**Rapgef2, Rap guanine nucleotide exchange factor 2, Mus musculus**

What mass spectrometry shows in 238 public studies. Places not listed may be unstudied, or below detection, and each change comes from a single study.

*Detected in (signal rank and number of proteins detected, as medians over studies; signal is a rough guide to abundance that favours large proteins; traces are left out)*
thalamus — no. 610 of 8800 (1 study)
prefrontal cortex — no. 640 of 5600 (4 studies, 370 to 1100)
cancer-associated fibroblasts — no. 680 of 5500 (1 study)
medial prefrontal cortex — no. 530 of 2400 (1 study)
cortical GFP-negative cells — no. 750 of 4700 (1 study)
hippocampus — no. 780 of 4200 (44 studies, middle half 550 to 1200)
dentate gyrus — no. 910 of 3800 (2 studies, 720 to 1100)
brain — no. 1100 of 5000 (43 studies, middle half 870 to 1600)
cerebral cortex — no. 1100 of 5000 (13 studies, middle half 870 to 1600)
corpus callosum — no. 1100 of 5100 (2 studies, 900 to 1400)
striatum — no. 1200 of 5400 (8 studies, middle half 990 to 1900)
nucleus accumbens — no. 1100 of 3400 (2 studies, 1000 to 1100)
cultured hippocampal neurons — no. 1300 of 4400 (1 study)
hippocampal graft (Homo sapiens with Mus musculus) — no. 1700 of 7600 (1 study)
midbrain — no. 1400 of 5100 (1 study)
liver endothelial cells — no. 1300 of 4100 (1 study)
B16-F10 cells — no. 1700 of 7400 (1 study)
frontal cortex — no. 1500 of 5400 (2 studies, 1200 to 1700)
hippocampal slice culture — no. 850 of 1800 (1 study)
hippocampal CA pyramidal cell layer — no. 1200 of 3800 (1 study)
cortical neurons (Mus musculus with West Nile virus) — no. 1400 of 4800 (1 study)
hippocampal neurons — no. 1900 of 7300 (2 studies, 1800 to 1900)
hypothalamus — no. 1800 of 6200 (6 studies, 1500 to 2500)
forebrain excitatory neurons — no. 1600 of 4700 (1 study)
mast cells — no. 1900 of 6600 (1 study)
dentate gyrus granule cell layer — no. 1500 of 3700 (1 study)
cortical neurons — no. 1900 of 5500 (6 studies, 740 to 3400)
cortex — no. 1700 of 4200 (3 studies, 1300 to 4100)
forebrain — no. 1800 of 4700 (2 studies, 990 to 2700)
astrocytes — no. 2300 of 6800 (2 studies, 1400 to 3200)
muscle — no. 1700 of 3500 (1 study)
cortico-hippocampal neurons — no. 1800 of 3800 (1 study)
muscle stem cells — no. 2300 of 5900 (2 studies, 1300 to 3200)
embryo head — no. 2600 of 7400 (1 study)
olfactory bulb — no. 1800 of 3600 (3 studies, 680 to 1900)
bone marrow inflammatory monocytes — no. 2500 of 6700 (1 study)
ventral tegmental area — no. 1700 of 3200 (1 study)
kidney — no. 2600 of 6800 (4 studies, 2300 to 3800)
retina — no. 2500 of 6100 (5 studies, 2000 to 4300)
glomeruli — no. 3100 of 9700 (1 study)
forearm bone — no. 2600 of 6400 (1 study)
primary neurons — no. 3300 of 9200 (1 study)
mixed forebrain culture — no. 2000 of 3300 (1 study)
liver sinusoidal endothelial cells — no. 2900 of 6500 (1 study)
glomerular endothelial cells — no. 2300 of 4000 (1 study)
heart — no. 2600 of 4800 (4 studies, 2000 to 4100)
lung fibroblasts — no. 3200 of 7100 (1 study)
B16 cells — no. 2900 of 5600 (1 study)
Hoxb8-derived neutrophils — no. 2500 of 3900 (1 study)
CD8+ T cells — no. 3400 of 6700 (4 studies, 3200 to 4300)
γδT17 cells — no. 3300 of 6100 (1 study)
gonadal adipose tissue — no. 3400 of 6400 (1 study)
kidney glomerulus — no. 4000 of 8800 (1 study)
femur — no. 3400 of 6200 (1 study)
testis — no. 3900 of 8300 (2 studies, 3000 to 4900)
spinal cord stem cell cultures — no. 3000 of 4900 (1 study)
spinal cord neural stem cells — no. 3200 of 5400 (1 study)
pelvis — no. 3400 of 6100 (1 study)
spermatogonia — no. 3700 of 7300 (1 study)
brown adipose tissue — no. 3100 of 4700 (1 study)
glomerulus — no. 3800 of 7400 (2 studies, 3200 to 4500)
lung — no. 3600 of 6300 (7 studies, 2100 to 5200)
cerebellum — no. 3700 of 6600 (5 studies, 2500 to 4100)
Hoxb8 progenitor cells — no. 3200 of 4800 (1 study)
C2C12 cells — no. 3900 of 7200 (1 study)
neocortex — no. 3300 of 5100 (1 study)
naive CD4+ T cells — no. 3100 of 4500 (1 study)
blood myeloid cells — no. 3600 of 6000 (1 study)
brain endothelial cells — no. 4000 of 7200 (1 study)
CGR8 cells — no. 3600 of 6000 (1 study)
NIH-3T3 cells — no. 3800 of 6200 (2 studies, 3300 to 4300)
subcutaneous white adipose tissue — no. 3800 of 6100 (1 study)
mini-oocytes — no. 3800 of 6000 (1 study)
podocytes — no. 4200 of 7400 (1 study)
spleen — no. 4500 of 8200 (4 studies, 3900 to 5200)
LLC cells — no. 3700 of 5500 (1 study)
peritoneal macrophages — no. 4200 of 6800 (1 study)
stomach — no. 4300 of 7100 (1 study)
E0771 cells — no. 4000 of 6000 (1 study)
IMG microglial cells — no. 4700 of 8100 (1 study)
bone marrow — no. 4100 of 6200 (1 study)
fibroblasts — no. 4700 of 7900 (1 study)
sciatic nerve — no. 4400 of 6800 (2 studies, 4200 to 4600)
pancreatic islets — no. 4900 of 8500 (2 studies, 4900 to 5000)
Hepa 1-6 cells — no. 4700 of 7800 (1 study)
tenocytes — no. 4200 of 6200 (1 study)
T cells — no. 4800 of 7400 (1 study)
microglia — no. 4900 of 7400 (3 studies, 3500 to 6600)
spermatocytes — no. 4900 of 7000 (1 study)
round spermatids — no. 4900 of 7000 (1 study)
spinal cord macrophages — no. 5400 of 8400 (1 study)
anterior presomitic mesoderm — no. 5300 of 7800 (1 study)
posterior presomitic mesoderm — no. 5400 of 7800 (1 study)
visceral adipose tissue — no. 5900 of 8700 (1 study)
subcutaneous adipose tissue — no. 6000 of 8700 (1 study)

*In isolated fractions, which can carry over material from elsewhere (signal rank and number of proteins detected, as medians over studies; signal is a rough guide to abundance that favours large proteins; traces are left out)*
cerebral cortex, synaptoneurosomes — no. 400 of 8600 (1 study)
hippocampus, FACS-sorted mossy fiber synaptosomes — no. 380 of 2400 (1 study)
brain, membranes — no. 510 of 4300 (2 studies, 490 to 520)
cerebral cortex, synaptic membranes — no. 260 of 1100 (1 study)
hippocampus, synaptosomes — no. 720 of 5000 (3 studies, 610 to 1700)
brain, synaptoneurosomes — no. 740 of 4300 (1 study)
hippocampus, synaptic membranes — no. 670 of 2900 (1 study)
hippocampus, cytosol — no. 1100 of 7800 (1 study)
prefrontal cortex, synaptic membranes — no. 890 of 3100 (1 study)
cerebral cortex, synaptosomes — no. 1400 of 6400 (2 studies, 810 to 2000)
cerebral cortex, cytosol — no. 1700 of 8200 (1 study)
bone marrow, cytoplasm — no. 1600 of 8000 (1 study)
striatum, synaptosomes — no. 2300 of 7800 (1 study)

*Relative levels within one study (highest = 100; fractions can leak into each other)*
brain 100, kidney 21, liver 16
hippocampus 100, cerebral cortex 63, cerebellum 36
brain 100, kidney 32, liver 31
brain 100, gonadal adipose tissue 32, subcutaneous white adipose tissue 26, bone marrow 25, down to large intestine 13
dorsal spinal cord 100, sciatic nerve 52, dorsal root ganglion 30, paw skin 11
hippocampus 100, frontal cortex 74, septum 68, olfactory bulb 64, down to cerebellum 22
fractions of 4T1 cells: 2800 g pellet 100, large extracellular vesicles 63, blebbisomes 19, small extracellular vesicles 11

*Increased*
4 weeks vs 1 week of age [brain of C57BL/6J mice]: 1.8x (n=9)
DSS colitis day 80 vs healthy [decellularized extracellular matrix of colon from mice]: 4x (n=5)
heterozygous Chchd10 mutant knock-in vs wild type [heart tissue of mice]: 2.5x (n=4)
Lrrc58 siRNA B vs scramble siRNA [primary hepatocytes isolated from mouse liver, cultured]: 1.9x (n=5)
extracellular Kdo2-lipid A (1 ng/mL, 24 h) vs untreated [immortalized bone-marrow-derived macrophages from mice]: 3.3x (n=3)
Neisseria OMVs (50 µg/mL, 24 h) vs PBS [mouse macrophages in culture]: 2x (n=3)
E15.5 vs E14 [neocortex lysate of CD-1 mice]: 1.6x (n=3)
P0 vs E17 [neocortex lysate of CD-1 mice]: 1.5x (n=3)
24 h 2D culture of primary hepatocytes vs whole liver [primary hepatocytes isolated from liver of adult male C57BL/6NTac mice and 2D-cultured vs liver of adult male C57BL/6NTac mice]: quantified only in Cultured 24 h (n=8)
zygotene vs leptotene spermatocytes [sorted male germ cells from mouse testis]: 1.7x (n=3)

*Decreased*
DSS colitis day 10 vs healthy [decellularized extracellular matrix of colon from mice]: 1.7x (n=5)
CYLD-deficient vs wild-type, day 3 of reprogramming [mouse embryonic fibroblasts and early iPSC colonies during reprogramming with Yamanaka factors]: 1.7x (n=3)
CYLD-deficient vs wild-type, day 4 of reprogramming [mouse embryonic fibroblasts and early iPSC colonies during reprogramming with Yamanaka factors]: 1.5x (n=3)
6-AN/Cys@ZIF-8 (24 h) vs untreated [mouse Hepa1-6 hepatoma cells]: 1.5x (n=4)
extracellular lipid IVa vs extracellular Kdo2-lipid A (1 ng/mL, 24 h) [immortalized bone-marrow-derived macrophages from mice]: 3.4x (n=3)
early pachytene vs zygotene spermatocytes [sorted male germ cells from mouse testis]: 1.5x (n=3)

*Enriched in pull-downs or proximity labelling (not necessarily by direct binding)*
poly-dG pull-down vs poly-dA pull-down [biotin-poly-dG (15-mer) pull-downs from brain lysate of 16-week-old C57BL/6J mice vs biotin-poly-dA (15-mer) pull-downs from brain lysate of 16-week-old C57BL/6J mice]: 6.9x (n=2)
Nex-TurboID vs wild type without TurboID [streptavidin pull-downs of biotinylated proteins from brain of adult mice]: 3.5x (n=3)
VCAM1 co-IP vs control IgG co-IP [anti-VCAM1 and control IgG co-immunoprecipitations from hippocampal synaptosomes of mice]: 2.1x (n=4)

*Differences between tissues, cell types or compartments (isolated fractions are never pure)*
isolated brain endothelial cells vs full brain tissue [Mus musculus]: 10x lower (n=4)
cerebellum vs hippocampus, males [Mus musculus synaptic membranes]: 5x lower (n=4)
cerebellum vs frontal cortex [Mus musculus]: 3.4x lower (n=8)
GFP-positive interneurons vs GFP-negative cells, both sham [Mus musculus]: 4.8x higher (n=6)
dorsal spinal cord vs dorsal root ganglia [Mus musculus]: 3.3x higher (n=6)
kidney vs brain [Mus musculus]: 4.8x lower (n=2)
kidney vs brain [Mus musculus]: 3.2x lower (n=2)
liver vs brain [Mus musculus]: 6.1x lower (n=2)
liver vs brain [Mus musculus]: 3.2x lower (n=2)
mesangial cells vs endothelial cells [Mus musculus]: 1.7x lower (n=5)
podocytes vs endothelial cells [Mus musculus]: 2.2x lower (n=5)

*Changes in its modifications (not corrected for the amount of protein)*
S1022 phosphorylation (Q8CHG7): 30 min of epiblast-like cell induction vs untreated [mouse embryonic stem cells (E14TG2a) differentiated towards epiblast-like cells]: quantified only in 30 min (n=4)
S1022 phosphorylation (Q8CHG7): TrkC D240A;D242A knock-in vs wild type [hippocampus of 4-week-old mice]: 1.4x higher (n=4)
S1079 phosphorylation (Q8CHG7): BCNU and auranofin (2 h) vs untreated, both stimulated with insulin [3T3-L1 adipocytes differentiated in culture from fibroblasts]: 2.6x lower (n=4)
S1079 phosphorylation (Q8CHG7): chronic insulin vs untreated, both insulin-stimulated [mouse 3T3-L1 adipocytes differentiated in culture]: 1.8x lower (n=4)
S1079 phosphorylation (Q8CHG7): dexamethasone vs untreated, both unstimulated [mouse 3T3-L1 adipocytes differentiated in culture]: 2.1x lower (n=4)
S1079 phosphorylation (Q8CHG7): HBSS starvation (1 h) vs fed DMEM, in ULK1-re-expressing cells [ULK1/ULK2 double knockout mouse embryonic fibroblasts]: 2x lower (n=5)
S1158 phosphorylation (Q8CHG7): TrkC D240A;D242A knock-in vs wild type [cortex of 4-6 week-old mice]: 1.4x lower (n=4)
S1255 phosphorylation (Q8CHG7): TrkC D240A;D242A knock-in vs wild type [cortex of 4-6 week-old mice]: 1.5x lower (n=4)
S1315 phosphorylation (Q8CHG7): high KCl (56 mM, 5 min) vs low KCl (5.6 mM, 5 min) [cultured hippocampal neurons from mouse embryos (DIV21)]: 2.1x higher (n=4)
S1315 phosphorylation (Q8CHG7): pilocarpine-induced status epilepticus vs mock treatment, both 4 h after, diazepam given to both [hippocampus of adult male C57BL/6N mice]: 1.5x lower (n=4)
S585 phosphorylation (Q8CHG7): P301S (PS19) tauopathy model vs wild type [brain (anterior left hemisphere) of mice]: 1.7x higher (n=4)
S585 phosphorylation (Q8CHG7): TrkC D240A;D242A knock-in vs wild type [cortex of 4-6 week-old mice]: 1.7x lower (n=4)
S585 phosphorylation (Q8CHG7): day 3 vs day 1 after plating, Erk1 R84H [mouse NIH3T3 cell clones stably expressing human Erk1]: 4.4x lower (n=3)
S585 phosphorylation (Q8CHG7): BVD-523 vs no inhibitor, Erk1 R84S, day 3 [mouse NIH3T3 cell clones stably expressing human Erk1]: 4x lower (n=3)
S930 phosphorylation (Q8CHG7): Ybx1 shRNA knockdown vs non-targeting shRNA [mouse Ba/F3 pro-B cells expressing JAK2 V617F]: 1.6x higher (n=4)
S960 phosphorylation (Q8CHG7): 32 °C vs 37 °C, both in 350 mOsm/l medium [quiescent primary lung fibroblasts from mice, grown to confluence in culture]: 2.1x lower (n=2)
S960 phosphorylation (Q8CHG7): Fgfr2 lacking exon 18 vs full-length Fgfr2 [mouse NMuMG mammary epithelial cells stably expressing the indicated construct]: quantified only in Fgfr2-dE18 (n=4)
T526 phosphorylation (Q8CHG7): TrkC D240A;D242A knock-in vs wild type [cortex of 4-6 week-old mice]: 1.3x higher (n=4)